## Phosphosite changes between metaphase I and anaphase I in synchronised meiotic budding yeast (Saccharomyces cerevisiae)

SK1 yeast were synchronised in meiosis by holding NDT80, which encodes the transcription factor that drives exit from pachytene, under an estradiol-inducible galactose promoter. After release, cells reach metaphase I at about 50 minutes and anaphase I at about 80 minutes. This comparison sets the phosphoproteome at anaphase I against that at metaphase I, using Fe-NTA phosphopeptide enrichment and isobaric tags.

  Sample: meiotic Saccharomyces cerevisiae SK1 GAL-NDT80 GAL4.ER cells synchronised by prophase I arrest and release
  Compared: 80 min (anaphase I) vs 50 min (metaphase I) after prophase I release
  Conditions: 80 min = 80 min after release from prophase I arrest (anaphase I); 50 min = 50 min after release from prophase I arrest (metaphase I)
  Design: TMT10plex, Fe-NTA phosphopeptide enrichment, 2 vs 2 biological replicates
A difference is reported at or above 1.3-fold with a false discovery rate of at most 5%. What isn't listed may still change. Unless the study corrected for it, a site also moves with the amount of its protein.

Of 1238 phosphorylation sites tested, 22 were higher and 6 lower in “80 min” than in “50 min”.

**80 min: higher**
Gene name,Residue,Protein id,Protein name,Fold,Consistent replicates
DON1,S150,Q05610,Donuts protein 1,4.9×,2/2
PFS1,T206,P38872,Prospore formation at selected spindle poles protein 1,3.5×,2/2
GDH2,T157,P33327,NAD-specific glutamate dehydrogenase,3.3×,2/2
ADY3,T171,Q07732,Accumulates dyads protein 3,3.3×,2/2
YML119W,S176,Q03208,Uncharacterized protein YML119W,2.7×,2/2
SNX41,S188,Q04053,Sorting nexin-41,2.7×,2/2
CNM67,S85,P53865,Chaotic nuclear migration protein 67,2.6×,2/2
DON1,T16,Q05610,Donuts protein 1,2.6×,2/2
ADY3,S117,Q07732,Accumulates dyads protein 3,2.6×,2/2
YAT2,S912,P40017,Carnitine O-acetyltransferase YAT2,2.6×,2/2
PFS1,T50,P38872,Prospore formation at selected spindle poles protein 1,2.5×,2/2
YML119W,S310,Q03208,Uncharacterized protein YML119W,2.5×,2/2
AIM21,S206,P40563,Altered inheritance of mitochondria protein 21,2.5×,2/2
SSP1,S543,P38871,Sporulation-specific protein 1,2.4×,2/2
BFR1,T336,P38934,Nuclear segregation protein BFR1,2.4×,2/2
SSP1,S405,P38871,Sporulation-specific protein 1,2.4×,2/2
SPR3,S47,P41901,Sporulation-regulated protein 3,2.1×,2/2
YML119W,S72,Q03208,Uncharacterized protein YML119W,2.1×,2/2
MIP6,S4,P38760,RNA-binding protein MIP6,2.1×,2/2
CWP1,S138,P28319,Cell wall protein CWP1,2.1×,2/2
ABD1,S115,P32783,mRNA cap guanine-N(7) methyltransferase,2×,2/2
NET1,S1032,P47035,Nucleolar protein NET1,2×,2/2

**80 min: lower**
Symbol,Site,Accession,Description,Fold,Consistent replicates
ZIP1,S127,P31111,Synaptonemal complex protein ZIP1,5.2×,2/2
ZIP1,S763,P31111,Synaptonemal complex protein ZIP1,4.4×,2/2
ZIP1,S144,P31111,Synaptonemal complex protein ZIP1,2.7×,2/2
ZIP1,T147,P31111,Synaptonemal complex protein ZIP1,2.7×,2/2
ZIP1,S89,P31111,Synaptonemal complex protein ZIP1,2.6×,2/2
BIR1,S508,P47134,Chromosomal passenger complex protein BIR1,2.1×,2/2

Many of the sites that rise are on proteins that build the prospore membrane and spindle pole body meiotic plaque, including DON1, ADY3, SSP1, PFS1, SPR3 and CNM67. The sites that fall include five on ZIP1, a structural protein of the synaptonemal complex, and one on the chromosomal passenger protein BIR1. Many of the rising proteins are made from genes switched on by Ndt80, so part of their increase may come from more protein rather than higher site occupancy.